## Tripartite motif-containing protein 2 (TRIM2), Homo sapiens [Q9C040] (entries 1 to 188 of 377)

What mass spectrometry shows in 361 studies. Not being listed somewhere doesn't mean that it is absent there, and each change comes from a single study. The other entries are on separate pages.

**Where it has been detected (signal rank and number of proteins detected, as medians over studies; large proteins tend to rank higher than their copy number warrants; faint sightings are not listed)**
* hippocampal graft (Homo sapiens with Mus musculus) — #470 of 7600 (1 study)
* Purkinje cells — #350 of 3400 (1 study)
* pluripotent stem cell-derived neurons — #400 of 4100 (1 study)
* glioblastoma tumor — #430 of 3100 (1 study)
* temporal cortex — #510 of 4300 (1 study)
* dorsolateral prefrontal cortex — #420 of 2800 (1 study)
* hippocampus — #520 of 4100 (4 studies, 280 to 1000)
* iPSC-derived neural cells — #760 of 8300 (1 study)
* midbrain organoids — #560 of 4400 (2 studies, 280 to 830)
* iPSC-derived neurons — #710 of 6900 (5 studies, 310 to 5200)
* parietal cortex — #540 of 3700 (1 study)
* frontal cortex — #530 of 3500 (6 studies, 230 to 820)
* dentate gyrus — #620 of 4900 (1 study)
* medulla oblongata — #490 of 2900 (1 study)
* cerebral cortex — #630 of 4600 (6 studies, 370 to 1000)
* cortical organoids — #650 of 4900 (4 studies, 190 to 940)
* substantia nigra — #540 of 3200 (4 studies, 190 to 990)
* iPSC-derived neuronal cells — #830 of 7600 (1 study)
* amygdala — #390 of 1700 (1 study)
* temporal lobe — #590 of 3800 (1 study)
* middle temporal gyrus — #600 of 3200 (1 study)
* occipital cortex — #650 of 3800 (1 study)
* sensorimotor cortex — #600 of 3200 (1 study)
* induced neurons — #820 of 5900 (5 studies, 420 to 2300)
* iPSC-derived cortical neurons — #810 of 5500 (2 studies, 320 to 1300)
* brain — #760 of 4700 (5 studies, 370 to 1100)
* prefrontal cortex — #460 of 1600 (3 studies, 450 to 540)
* brainstem — #720 of 4000 (1 study)
* cerebellum — #730 of 3700 (5 studies, 240 to 980)
* LS180 cells — #1300 of 11000 (1 study)
* CA1 region of hippocampus — #930 of 5300 (1 study)
* white matter — #490 of 1400 (5 studies, 240 to 820)
* subplate — #390 of 830 (1 study)
* motor cortex — #760 of 3000 (1 study)
* cerebellar cortex — #470 of 1100 (2 studies, 400 to 550)
* olfactory bulb — #790 of 3000 (2 studies, 530 to 1100)
* cortical neurons — #680 of 2200 (1 study)
* spinal cord — #420 of 820 (1 study)
* iPSC-derived dopaminergic neurons — #1400 of 8800 (1 study)
* SK-MEL-28 cells — #1600 of 11000 (1 study)
* striatum — #450 of 840 (1 study)
* stem cell-derived cerebral organoids — #1200 of 5600 (1 study)
* cortical plate — #810 of 2600 (1 study)
* cerebral organoids — #1200 of 5400 (9 studies, middle half 970 to 1300)
* cerebellar white matter — #480 of 890 (1 study)
* entorhinal cortex — #1100 of 4800 (1 study)
* differentiated neural progenitor cells — #1300 of 5900 (1 study)
* dental pulp — #540 of 870 (1 study)
* premotor cortex — #1100 of 3700 (1 study)
* perirhinal cortex — #1300 of 4900 (1 study)
* medulloblastoma tumor — #1700 of 8300 (1 study)
* Ishikawa cells — #1400 of 5400 (2 studies, 1100 to 1700)
* iPSC-derived midbrain dopaminergic neurons — #1600 of 6800 (2 studies, 1200 to 2100)
* medulloblastoma — #1700 of 7700 (2 studies, 1600 to 1800)
* KM12L4a cells — #1500 of 5600 (1 study)
* differentiated neurons — #1200 of 3200 (1 study)
* high-grade glioma — #1200 of 3500 (2 studies, 1100 to 1300)
* neurons — #1600 of 5800 (1 study)
* colon organoids — #1600 of 5400 (2 studies, 1200 to 1900)
* melanoma — #1900 of 7400 (2 studies, 790 to 2900)
* LS174T cells — #1500 of 4700 (2 studies, 1200 to 1800)
* NT2-D1 cells — #1600 of 4800 (1 study)
* U251 cells — #1700 of 5400 (3 studies, 1600 to 2000)
* LS1034 cells — #2000 of 7900 (1 study)
* ventricular zone — #1200 of 2600 (1 study)
* TT cells — #2200 of 8100 (1 study)
* naive pluripotent stem cells — #1600 of 4300 (1 study)
* brain organoids (Homo sapiens with Oropouche virus) — #1700 of 5200 (1 study)
* neural stem cells — #2200 of 8400 (2 studies, 1800 to 2600)
* SaOS-2 cells — #2000 of 7000 (1 study)
* NCI-H2030 cells — #1900 of 6200 (1 study)
* BT-20 cells — #1900 of 6000 (2 studies, 1300 to 2600)
* double-positive cells — #1900 of 5800 (1 study)
* tumor — #2000 of 6200 (1 study)
* KM12SM cells — #2100 of 6700 (1 study)
* embryoid bodies — #2200 of 7200 (1 study)
* paraganglioma — #1500 of 3500 (1 study)
* intestinal organoid monolayers (Homo sapiens with microbial community) — #2100 of 6300 (1 study)
* prostate cancer organoids — #2200 of 7100 (1 study)
* MelJuSo cells — #2200 of 6700 (1 study)
* germinal vesicle oocytes — #2100 of 6000 (1 study)
* 2-cell embryo — #2100 of 6100 (1 study)
* nasal epithelium ALI culture — #1800 of 4300 (1 study)
* frontal lobe — #1500 of 3000 (1 study)
* SW1463 cells — #2500 of 8600 (1 study)
* BE(2)-C cells — #2000 of 5400 (2 studies, 1300 to 2800)
* H441 cells — #2500 of 7700 (2 studies, 2300 to 2700)
* colon goblet cells — #2300 of 6800 (1 study)
* GSC456 glioblastoma stem cells — #2400 of 7000 (1 study)
* telencephalic organoids — #2200 of 5900 (1 study)
* colorectal cancer organoids — #2300 of 6200 (3 studies, 1100 to 2500)
* nasal epithelium ALI culture (Homo sapiens with Severe acute respiratory syndrome coronavirus 2) — #1900 of 4300 (1 study)
* NB1 cells — #2700 of 8300 (2 studies, 2200 to 3200)
* K029A cells — #2400 of 6600 (1 study)
* kidney tubules — #2100 of 5000 (1 study)
* trigeminal ganglion — #1400 of 2300 (1 study)
* iPSC-derived astrocytes — #2500 of 6800 (4 studies, 1900 to 4800)
* neural progenitor cells — #2500 of 6500 (4 studies, 890 to 3100)
* ReN-derived astrocytes — #1500 of 2300 (1 study)
* glioblastoma cells — #2500 of 6400 (5 studies, 1000 to 4400)
* skin tumor — #2500 of 6500 (1 study)
* honeycomb cyst airway — #1800 of 3500 (1 study)
* kidney tubulointerstitium — #2500 of 6800 (1 study)
* embryonic stem cells — #2800 of 8100 (4 studies, 1300 to 3600)
* spleen — #1800 of 3200 (1 study)
* endometrium — #2000 of 4000 (1 study)
* SH-SY5Y cells — #2700 of 7500 (12 studies, middle half 2400 to 3100)
* DKFZ-BT40 cells — #2400 of 5600 (1 study)
* pheochromocytoma cells — #1900 of 3600 (1 study)
* MKN cells — #1500 of 2200 (1 study)
* meninges — #1600 of 2400 (1 study)
* transplanted colon organoids — #2200 of 4700 (1 study)
* teratoma — #1900 of 3400 (1 study)
* colorectal adenoma — #2400 of 5200 (2 studies, 2000 to 2800)
* craniopharyngioma — #2400 of 5300 (1 study)
* colorectal tumor — #2400 of 5100 (4 studies, 2000 to 3700)
* T-REx-293 cells — #3200 of 8900 (1 study)
* glioma stem cells — #3100 of 8500 (2 studies, 2900 to 3300)
* GP2d cells — #2700 of 6200 (1 study)
* iPSC-derived retinal pigment epithelium — #2900 of 7600 (1 study)
* LGG275 astrocytoma cells — #2500 of 5300 (1 study)
* 451Lu cells — #2200 of 4000 (1 study)
* OMM2.5 cells — #2000 of 3400 (1 study)
* pancreas — #2600 of 5400 (2 studies, 2400 to 2700)
* induced pluripotent stem cells — #3100 of 7800 (12 studies, middle half 2600 to 4200)
* MAST109 cells — #3300 of 8700 (1 study)
* choroid plexus organoids — #2800 of 6300 (1 study)
* lung tumor — #2700 of 5700 (2 studies, 2300 to 3100)
* patient-derived tumoroids — #2900 of 6600 (1 study)
* colon mucosa — #2500 of 4900 (1 study)
* lung — #3500 of 9800 (2 studies, 2900 to 4100)
* LUHMES cells — #2500 of 4700 (2 studies, 1600 to 3300)
* pancreatic islets — #2600 of 5200 (2 studies, 2400 to 2800)
* neural stem cell spheroids — #1800 of 2600 (1 study)
* fibroblasts (Homo sapiens with Murine respirovirus) — #3100 of 7300 (1 study)
* colon — #2400 of 4400 (3 studies, 1300 to 3400)
* bronchial epithelial cells — #2200 of 3700 (1 study)
* KM12C cells — #3000 of 6800 (1 study)
* MNT-1 cells — #2800 of 5800 (2 studies, 2200 to 3400)
* U-87 MG cells — #3300 of 7900 (2 studies, 2600 to 4000)
* exocrine pancreas — #2800 of 5800 (2 studies, 2800 to 2900)
* MD55A3 cells — #3300 of 7700 (1 study)
* neuroepithelial stem cells — #2100 of 3200 (1 study)
* Mast97 cells — #3500 of 8700 (1 study)
* UPMD2 cells — #2100 of 3200 (1 study)
* WM239A cells — #3200 of 7200 (1 study)
* nasal mucosa — #2400 of 4000 (1 study)
* foreskin fibroblasts — #3300 of 7200 (1 study)
* SK-MEL-239 cells — #2700 of 4700 (1 study)
* low-grade serous ovarian carcinoma cell lines — #2900 of 5500 (1 study)
* H9 embryonic stem cells — #2700 of 4600 (1 study)
* SK-N-BE(2) cells (Homo sapiens with Human alphaherpesvirus 3) — #3000 of 5600 (1 study)
* KM12 cells — #3000 of 5500 (2 studies, 1900 to 4000)
* Caco-2 cells (Homo sapiens with Severe acute respiratory syndrome coronavirus 2) — #2800 of 4900 (3 studies, 2400 to 3100)
* A673 cells — #3100 of 5900 (2 studies, 2800 to 3400)
* dermal fibroblasts — #3300 of 6700 (2 studies, 3300 to 3400)
* Caco-2 cells — #2600 of 4200 (1 study)
* intestinal epithelial cell monolayers — #3000 of 5500 (1 study)
* iPS cells — #3500 of 7100 (2 studies, 2500 to 4500)
* D283 Med cells — #4100 of 9600 (1 study)
* thyroid gland — #2700 of 4100 (2 studies, 2600 to 2800)
* A375 cells — #3800 of 8100 (3 studies, 3300 to 4500)
* kidney tubular epithelial cells — #4000 of 9200 (1 study)
* SK-MEL-2 cells — #3400 of 6600 (1 study)
* HPAC cells — #3300 of 6100 (1 study)
* HFFF-TERT fibroblasts (Homo sapiens with Human betaherpesvirus 5) — #3800 of 7800 (1 study)
* cancer cell lines — #3700 of 7300 (1 study)
* HCCLM3 cells — #3300 of 5800 (1 study)
* BT40 cells — #3000 of 4600 (1 study)
* DKFZ-BT66 cells — #3300 of 5700 (1 study)
* kidney cortex — #3400 of 6200 (1 study)
* iPSC-derived myoblasts — #3300 of 5700 (1 study)
* SK-N-BE(2)-C cells — #3000 of 4700 (1 study)
* SW1990 cells — #3700 of 7000 (1 study)
* kidney — #3300 of 5400 (2 studies, 2600 to 3900)
* HFFF-TERT fibroblasts (Homo sapiens with human cytomegalovirus) — #3800 of 7300 (1 study)
* liver metastasis — #3700 of 7000 (1 study)
* kidney organoids — #2900 of 4200 (1 study)
* luminal progenitor cells — #3500 of 5800 (1 study)
* KCNR cells — #4200 of 8700 (1 study)
* THP-1 macrophages — #3800 of 7100 (1 study)
* enteroids — #3600 of 6300 (1 study)
* PC-3 cells — #4300 of 9000 (1 study)
* fibroblasts — #3800 of 7000 (2 studies, 3100 to 4500)
* iPSC-derived midbrain progenitor cells — #3800 of 6700 (1 study)
* 1321N1 cells — #4800 of 11000 (1 study)
* SK-N-BE(2) cells — #3800 of 6600 (2 studies, 3000 to 4500)
* heart left ventricle — #3800 of 6800 (2 studies, 2600 to 5100)